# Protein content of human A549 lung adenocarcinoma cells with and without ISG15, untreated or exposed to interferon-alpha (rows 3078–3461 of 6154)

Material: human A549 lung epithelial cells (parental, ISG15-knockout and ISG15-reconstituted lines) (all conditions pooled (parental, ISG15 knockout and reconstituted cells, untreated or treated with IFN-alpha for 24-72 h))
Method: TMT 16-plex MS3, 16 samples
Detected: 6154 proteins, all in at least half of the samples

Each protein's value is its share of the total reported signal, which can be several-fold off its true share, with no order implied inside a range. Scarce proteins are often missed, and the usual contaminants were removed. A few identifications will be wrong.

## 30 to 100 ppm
AAR2 (Protein AAR2 homolog); AASDHPPT (L-aminoadipate-semialdehyde dehydrogenase-phosphopantetheinyl transferase); ABCB6 (ATP-binding cassette sub-family B member 6); ABCB7 (Iron-sulfur clusters transporter ABCB7, mitochondrial); ABCG2 (Broad substrate specificity ATP-binding cassette transporter ABCG2); ACAT2 (Acetyl-CoA acetyltransferase, cytosolic); ACP1 (Low molecular weight phosphotyrosine protein phosphatase); ACTR10 (Actin-related protein 10); ACTR1A (Alpha-centractin); ADA (Adenosine deaminase); AFF4 (AF4/FMR2 family member 4); AGFG2 (Arf-GAP domain and FG repeat-containing protein 2); AGL (Glycogen debranching enzyme); AGO2 (Protein argonaute-2); AHR (Aryl hydrocarbon receptor); ALKBH5 (RNA demethylase ALKBH5); ANAPC1 (Anaphase-promoting complex subunit 1); ANO10 (Anoctamin-10); ANTXR1 (Anthrax toxin receptor 1); ANXA8L1 (Annexin A8-like protein 1); AP3S1 (AP-3 complex subunit sigma-1); APC (Adenomatous polyposis coli protein); APLP2 (Amyloid beta precursor like protein 2); APPL1 (DCC-interacting protein 13-alpha); ARFGAP1 (ADP-ribosylation factor GTPase-activating protein 1); ARHGAP12 (Rho GTPase-activating protein 12); ARHGAP26 (Rho GTPase-activating protein 26).
ARL3 (ADP-ribosylation factor-like protein 3); ATP6AP2 (Renin receptor); ATP6V1H (V-type proton ATPase subunit H); AXL (Tyrosine-protein kinase receptor UFO); B4GALT1 (Beta-1,4-galactosyltransferase 1); BAD (Bcl2-associated agonist of cell death); BAG1 (BAG family molecular chaperone regulator 1); BAX (Apoptosis regulator BAX); C19orf47 (Uncharacterized protein C19orf47); C1R (Complement C1r subcomponent); C5orf24 (UPF0461 protein C5orf24); C9orf78 (Splicing factor C9orf78); CASP8 (Caspase-8); CCDC90B (Coiled-coil domain-containing protein 90B, mitochondrial); CCNB1 (G2/mitotic-specific cyclin-B1); CD47 (Leukocyte surface antigen CD47); CD81 (CD81 antigen); CDC42EP4 (Cdc42 effector protein 4); CDCA2 (Cell division cycle-associated protein 2); CDCP1 (CUB domain-containing protein 1); CDK2 (Cyclin-dependent kinase 2); CDK5RAP2 (CDK5 regulatory subunit-associated protein 2); CDK5RAP3 (CDK5 regulatory subunit-associated protein 3); CDYL (Chromodomain Y-like protein); CENPB (Major centromere autoantigen B); CERT1 (Ceramide transfer protein); CFAP20 (Cilia- and flagella-associated protein 20).
CHCHD2 (Coiled-coil-helix-coiled-coil-helix domain-containing protein 2); CHD9 (Chromodomain-helicase-DNA-binding protein 9); CHDH (Choline dehydrogenase, mitochondrial); CHTF18 (Chromosome transmission fidelity protein 18 homolog); CIAO1 (Probable cytosolic iron-sulfur protein assembly protein CIAO1); CLIP2 (CAP-Gly domain-containing linker protein 2); CMC4 (Cx9C motif-containing protein 4); CNPY2 (Protein canopy homolog 2); COG5 (Conserved oligomeric Golgi complex subunit 5); COPE (Coatomer subunit epsilon); COPS7A (COP9 signalosome complex subunit 7a); COX7A2L (Cytochrome c oxidase subunit 7A2-like, mitochondrial); CROT (Peroxisomal carnitine O-octanoyltransferase); CSNK2A2 (Casein kinase II subunit alpha'); CTSZ (Cathepsin Z); CTTNBP2NL (CTTNBP2 N-terminal-like protein); CUTA (Protein CutA); CWC22 (Pre-mRNA-splicing factor CWC22 homolog); CWC27 (Spliceosome-associated protein CWC27 homolog); CYP20A1 (Cytochrome P450 20A1); CYP4F11 (Cytochrome P450 4F11); DAP (Death-associated protein 1); DCUN1D5 (DCN1-like protein 5); DDB2 (DNA damage-binding protein 2); DDT (D-dopachrome decarboxylase); DHODH (Dihydroorotate dehydrogenase (quinone), mitochondrial); DHRS1 (Dehydrogenase/reductase SDR family member 1).
DLGAP4 (Disks large-associated protein 4); DNAAF10 (Dynein axonemal assembly factor 10); DNAJC21 (DnaJ homolog subfamily C member 21); DOCK1 (Dedicator of cytokinesis protein 1); DPF2 (Zinc finger protein ubi-d4); DRG2 (Developmentally-regulated GTP-binding protein 2); DSN1 (Kinetochore-associated protein DSN1 homolog); EFR3A (Protein EFR3 homolog A); EHHADH (Peroxisomal bifunctional enzyme); EIF2B2 (Translation initiation factor eIF2B subunit beta); EIF2B4 (Translation initiation factor eIF2B subunit delta); ELMOD2 (ELMO domain-containing protein 2); ELP3 (Elongator complex protein 3); EMC10 (ER membrane protein complex subunit 10); EMC7 (Endoplasmic reticulum membrane protein complex subunit 7); EMSY (BRCA2-interacting transcriptional repressor EMSY); EPB41 (Protein 4.1); EPDR1 (Mammalian ependymin-related protein 1); ERBB2 (Receptor tyrosine-protein kinase erbB-2); ERCC5 (DNA excision repair protein ERCC-5); ERI1 (3'-5' exoribonuclease 1); EXD2 (Exonuclease 3'-5' domain-containing protein 2); FAH (Fumarylacetoacetase); FAM114A2 (Protein FAM114A2); FAM169A (Soluble lamin-associated protein of 75 kDa); FAM193A (Protein FAM193A); FAM20B (Glycosaminoglycan xylosylkinase).
FANCD2 (Fanconi anemia group D2 protein); FASTKD2 (FAST kinase domain-containing protein 2, mitochondrial); FAT1 (Protocadherin Fat 1); FHIP2A (FHF complex subunit HOOK interacting protein 2A); FHL1 (Four and a half LIM domains protein 1); FIBP (Acidic fibroblast growth factor intracellular-binding protein); FRG1 (Protein FRG1); FTH1 (Ferritin heavy chain); FYTTD1 (UAP56-interacting factor); GABARAP (Gamma-aminobutyric acid receptor-associated protein); GAK (Cyclin-G-associated kinase); GALK1 (Galactokinase); GATM (Glycine amidinotransferase, mitochondrial); GBE1 (1,4-alpha-glucan-branching enzyme); GBP1 (Guanylate-binding protein 1); GEMIN4 (Gem-associated protein 4); GGA3 (ADP-ribosylation factor-binding protein GGA3); GINS3 (DNA replication complex GINS protein PSF3); GLRX (Glutaredoxin-1); GMPPB (Mannose-1-phosphate guanylyltransferase catalytic subunit beta); GNAI1 (Guanine nucleotide-binding protein G(i) subunit alpha-1); GNAI3 (Guanine nucleotide-binding protein G(i) subunit alpha-3); GNL1 (Guanine nucleotide-binding protein-like 1); GPAA1 (GPI-anchor transamidase component GPAA1); GPAT4 (Glycerol-3-phosphate acyltransferase 4); GPC1 (Glypican-1); GPS1 (COP9 signalosome complex subunit 1).
GPS2 (G protein pathway suppressor 2); GRWD1 (Glutamate-rich WD repeat-containing protein 1); GSDME (Gasdermin-E); GULP1 (PTB domain-containing engulfment adapter protein 1); GUSB (Beta-glucuronidase); HLA-B (HLA class I histocompatibility antigen, B alpha chain); HS2ST1 (Heparan sulfate 2-O-sulfotransferase 1); HSBP1 (Heat shock factor-binding protein 1); HSD17B8 ((3R)-3-hydroxyacyl-CoA dehydrogenase); HSPA12A (Heat shock 70 kDa protein 12A); IDO1 (Indoleamine 2,3-dioxygenase 1); IGFBP4 (Insulin-like growth factor-binding protein 4); ILKAP (Integrin-linked kinase-associated serine/threonine phosphatase 2C); INTS12 (Integrator complex subunit 12); INTS7 (Integrator complex subunit 7); IRGQ (Immunity-related GTPase family Q protein); IRS1 (Insulin receptor substrate 1); ISY1 (Pre-mRNA-splicing factor ISY1 homolog); KGD4 (Alpha-ketoglutarate dehydrogenase component 4); KIAA1217 (Sickle tail protein homolog); KIF3A (Kinesin-like protein KIF3A); KIF3B (Kinesin-like protein KIF3B); KIN (DNA/RNA-binding protein KIN17); KLC4 (Kinesin light chain 4); KPNA4 (Importin subunit alpha-3); KYAT3 (Kynurenine--oxoglutarate transaminase 3); LENG8 (Leukocyte receptor cluster member 8).
LEO1 (RNA polymerase-associated protein LEO1); LMF2 (Lipase maturation factor 2); LRP2 (Low-density lipoprotein receptor-related protein 2); LRSAM1 (E3 ubiquitin-protein ligase LRSAM1); LSM7 (U6 snRNA-associated Sm-like protein LSm7); MAD2L1 (Mitotic spindle assembly checkpoint protein MAD2A); MAK16 (Protein MAK16 homolog); MAP2K1 (Dual specificity mitogen-activated protein kinase kinase 1); MAP7D2 (MAP7 domain-containing protein 2); MAP7D3 (MAP7 domain-containing protein 3); MAPRE2 (Microtubule-associated protein RP/EB family member 2); MARK2 (Serine/threonine-protein kinase MARK2); MCAT (Malonyl-CoA-acyl carrier protein transacylase, mitochondrial); MECR (Enoyl-[acyl-carrier-protein] reductase, mitochondrial); MED25 (Mediator of RNA polymerase II transcription subunit 25); MFF (Mitochondrial fission factor); MFGE8 (Lactadherin); MFN1 (Mitofusin-1); MIDEAS (Mitotic deacetylase-associated SANT domain protein); MIX23 (Protein MIX23); MLPH (Melanophilin); MPHOSPH8 (M-phase phosphoprotein 8); MRI1 (Methylthioribose-1-phosphate isomerase); MRPL16 (Large ribosomal subunit protein uL16m); MRPL2 (Large ribosomal subunit protein uL2m); MRPL27 (Large ribosomal subunit protein bL27m); MRPL33 (Large ribosomal subunit protein bL33m).
MRPL37 (Large ribosomal subunit protein mL37); MRPL55 (Large ribosomal subunit protein mL55); MRPL57 (Large ribosomal subunit protein mL63); MRPS11 (Small ribosomal subunit protein uS11m); MRPS18A (Large ribosomal subunit protein mL66); MYCBP2 (E3 ubiquitin-protein ligase MYCBP2); MYO10 (Unconventional myosin-X); NBEA (Neurobeachin); NDC1 (Nucleoporin NDC1); NDUFA13 (NADH dehydrogenase [ubiquinone] 1 alpha subcomplex subunit 13); NDUFA5 (NADH dehydrogenase [ubiquinone] 1 alpha subcomplex subunit 5); NDUFB4 (NADH dehydrogenase [ubiquinone] 1 beta subcomplex subunit 4); NFAT5 (Nuclear factor of activated T-cells 5); NGDN (Neuroguidin); NHLRC2 (NHL repeat-containing protein 2); NHP2 (H/ACA ribonucleoprotein complex subunit 2); NHS (Actin remodeling regulator NHS); NLE1 (Notchless protein homolog 1); NMD3 (60S ribosomal export protein NMD3); NOL7 (U3 small nucleolar RNA-associated protein NOL7); NOP9 (Nucleolar protein 9); NOSIP (Nitric oxide synthase-interacting protein); NOVA1 (RNA-binding protein Nova-1); NRF1 (Nuclear respiratory factor 1); NSD2 (Histone-lysine N-methyltransferase NSD2); NUP43 (Nucleoporin Nup43); OCLN (Occludin).
OFD1 (Centriole and centriolar satellite protein OFD1); ORC4 (Origin recognition complex subunit 4); OSBPL1A (Oxysterol-binding protein-related protein 1); OTUD4 (OTU domain-containing protein 4); P3H1 (Prolyl 3-hydroxylase 1); PARP12 (Protein mono-ADP-ribosyltransferase PARP12); PATJ (InaD-like protein); PCBD1 (Pterin-4-alpha-carbinolamine dehydratase); PCYT1A (Choline-phosphate cytidylyltransferase A); PDCD6 (Programmed cell death protein 6); PEX11B (Peroxisomal membrane protein 11B); PEX19 (Peroxisomal biogenesis factor 19); PFDN4 (Prefoldin subunit 4); PHKA1 (Phosphorylase b kinase regulatory subunit alpha, skeletal muscle isoform); PHRF1 (PHD and RING finger domain-containing protein 1); PI4KA (Phosphatidylinositol 4-kinase alpha); PIBF1 (Progesterone-induced-blocking factor 1); PIN1 (Peptidyl-prolyl cis-trans isomerase NIMA-interacting 1); PIP4K2A (Phosphatidylinositol 5-phosphate 4-kinase type-2 alpha); PIP4K2C (Phosphatidylinositol 5-phosphate 4-kinase type-2 gamma); PKN1 (Serine/threonine-protein kinase N1); PLD3 (5'-3' exonuclease PLD3); PMS2 (Mismatch repair endonuclease PMS2); POLR2D (DNA-directed RNA polymerase II subunit RPB4); POLR3C (DNA-directed RNA polymerase III subunit RPC3); PPP1R2 (Protein phosphatase inhibitor 2); PPP1R7 (Protein phosphatase 1 regulatory subunit 7).
PPP2R5C (Serine/threonine-protein phosphatase 2A 56 kDa regulatory subunit gamma isoform); PPP4R1 (Serine/threonine-protein phosphatase 4 regulatory subunit 1); PQBP1 (Polyglutamine-binding protein 1); PREB (Guanine nucleotide-exchange factor SEC12); PRIM1 (DNA primase small subunit); PRKRA (Interferon-inducible double-stranded RNA-dependent protein kinase activator A); PROSER2 (Proline and serine-rich protein 2); PRR12 (Proline-rich protein 12); PRRC2A (Protein PRRC2A); PRTFDC1 (Phosphoribosyltransferase domain-containing protein 1); PSMG1 (Proteasome assembly chaperone 1); PSPH (Phosphoserine phosphatase); PTK2B (Protein-tyrosine kinase 2-beta); QRICH1 (Transcriptional regulator QRICH1); QSER1 (Glutamine and serine-rich protein 1); RAB11FIP5 (Rab11 family-interacting protein 5); RAB12 (Ras-related protein Rab-12); RAB3D (Ras-related protein Rab-3D); RAB4B (Ras-related protein Rab-4B); RAD18 (E3 ubiquitin-protein ligase RAD18); RALA (Ras-related protein Ral-A); RAP1A (Ras-related protein Rap-1A); RAP2B (Ras-related protein Rap-2b); RAPH1 (Ras-associated and pleckstrin homology domains-containing protein 1); RDH13 (Retinol dehydrogenase 13); REEP4 (Receptor expression-enhancing protein 4); RHOF (Rho-related GTP-binding protein RhoF).
RIOX2 (Ribosomal oxygenase 2); RIPK1 (Receptor-interacting serine/threonine-protein kinase 1); RMC1 (Regulator of MON1-CCZ1 complex); RNF113A (E3 ubiquitin-protein ligase RNF113A); RNF167 (E3 ubiquitin-protein ligase RNF167); RNGTT (mRNA-capping enzyme); RSL24D1 (Probable ribosome biogenesis protein RLP24); SBNO1 (Protein strawberry notch homolog 1); SCO2 (Protein SCO2 homolog, mitochondrial); SDE2 (Splicing regulator SDE2); SDF2L1 (Stromal cell-derived factor 2-like protein 1); SEC61B (Protein transport protein Sec61 subunit beta); SEPHS1 (Selenide, water dikinase 1); SEPTIN6 (Septin-6); SETD3 (Actin-histidine N-methyltransferase); SF3A2 (Splicing factor 3A subunit 2); SH3BGRL (Adapter SH3BGRL); SHC1 (SHC-transforming protein 1); SIRPA (Tyrosine-protein phosphatase non-receptor type substrate 1); SLC12A6 (Solute carrier family 12 member 6); SLC12A7 (Solute carrier family 12 member 7); SLC25A20 (Mitochondrial carnitine/acylcarnitine carrier protein); SMAD3 (Mothers against decapentaplegic homolog 3); SMAD4 (Mothers against decapentaplegic homolog 4); SMARCD1 (SWI/SNF-related matrix-associated actin-dependent regulator of chromatin subfamily D member 1); SMG6 (Telomerase-binding protein EST1A); SMG8 (Nonsense-mediated mRNA decay factor SMG8).
SNX4 (Sorting nexin-4); SP110 (Sp110 nuclear body protein); SPAG1 (Sperm-associated antigen 1); SPAG5 (Sperm-associated antigen 5); STAG1 (Cohesin subunit SA-1); STK39 (STE20/SPS1-related proline-alanine-rich protein kinase); STRN3 (Striatin-3); STX18 (Syntaxin-18); STX7 (Syntaxin-7); SUMO1 (Small ubiquitin-related modifier 1); SUMO2 (Small ubiquitin-related modifier 2); SUZ12 (Polycomb protein SUZ12); SYNJ2 (Synaptojanin-2); SYNRG (Synergin gamma); SYT1 (Synaptotagmin-1); TADA3 (Transcriptional adapter 3); TAF6 (Transcription initiation factor TFIID subunit 6); TBL1XR1 (F-box-like/WD repeat-containing protein TBL1XR1); TCEAL4 (Transcription elongation factor A protein-like 4); TENT4B (Terminal nucleotidyltransferase 4B); TERF2 (Telomeric repeat-binding factor 2); THOC7 (THO complex subunit 7); THUMPD3 (tRNA (guanine(6)-N(2))-methyltransferase THUMP3); TIGAR (Fructose-2,6-bisphosphatase TIGAR); TIMM21 (Mitochondrial import inner membrane translocase subunit Tim21); TIMM23 (Mitochondrial import inner membrane translocase subunit Tim23); TLE1 (Transducin-like enhancer protein 1).
TLK2 (Serine/threonine-protein kinase tousled-like 2); TMEM41B (Transmembrane protein 41B); TMOD1 (Tropomodulin-1); TMSB10 (Thymosin beta-10); TOLLIP (Toll-interacting protein); TOR1B (Torsin-1B); TOX4 (TOX high mobility group box family member 4); TP53I3 (Quinone oxidoreductase PIG3); TPP1 (Tripeptidyl-peptidase 1); TPPP3 (Tubulin polymerization-promoting protein family member 3); TRA2A (Transformer-2 protein homolog alpha); TRAFD1 (TRAF-type zinc finger domain-containing protein 1); TRIM22 (E3 ubiquitin-protein ligase TRIM22); TRIM33 (E3 ubiquitin-protein ligase TRIM33); TRIO (Triple functional domain protein); TRMT112 (Multifunctional methyltransferase subunit TRM112-like protein); TSEN34 (tRNA-splicing endonuclease subunit Sen34); TSG101 (Tumor susceptibility gene 101 protein); TUBA4A (Tubulin alpha-4A chain); TUBB2A (Tubulin beta-2A chain); TUBG1 (Tubulin gamma-1 chain); TUT7 (Terminal uridylyltransferase 7); UAP1L1 (UDP-N-acetylhexosamine pyrophosphorylase-like protein 1); UBASH3B (Ubiquitin-associated and SH3 domain-containing protein B); UBE2J1 (Ubiquitin-conjugating enzyme E2 J1); UBE2M (NEDD8-conjugating enzyme Ubc12); UBE4A (Ubiquitin conjugation factor E4 A).
UBQLN2 (Ubiquilin-2); UBQLN4 (Ubiquilin-4); UCHL3 (Ubiquitin carboxyl-terminal hydrolase isozyme L3); UCHL5 (Ubiquitin carboxyl-terminal hydrolase isozyme L5); UHRF2 (E3 ubiquitin-protein ligase UHRF2); UIMC1 (BRCA1-A complex subunit RAP80); UPF3B (Regulator of nonsense transcripts 3B); UPP1 (Uridine phosphorylase 1); USP28 (Ubiquitin carboxyl-terminal hydrolase 28); USP3 (Ubiquitin carboxyl-terminal hydrolase 3); UTP3 (Something about silencing protein 10); VAMP2 (Vesicle-associated membrane protein 2); VAV2 (Guanine nucleotide exchange factor VAV2); VIRMA (Protein virilizer homolog); VPS11 (Vacuolar protein sorting-associated protein 11 homolog); VPS33A (Vacuolar protein sorting-associated protein 33A); VPS35L (VPS35 endosomal protein-sorting factor-like); VPS36 (Vacuolar protein-sorting-associated protein 36); VPS37A (Vacuolar protein sorting-associated protein 37A); VPS50 (Syndetin); VTI1B (Vesicle transport through interaction with t-SNAREs homolog 1B); WASL (Actin nucleation-promoting factor WASL); WDR4 (tRNA (guanine-N(7)-)-methyltransferase non-catalytic subunit WDR4); WDR62 (WD repeat-containing protein 62); WRNIP1 (ATPase WRNIP1); YAP1 (Transcriptional coactivator YAP1); ZMAT2 (Zinc finger matrin-type protein 2).
ZMYND11 (Zinc finger MYND domain-containing protein 11); ZNF280D (Zinc finger protein 280D); ZNF318 (Zinc finger protein 318); ZNF346 (Zinc finger protein 346); ZNF598 (E3 ubiquitin-protein ligase ZNF598); ZNF787 (Zinc finger protein 787).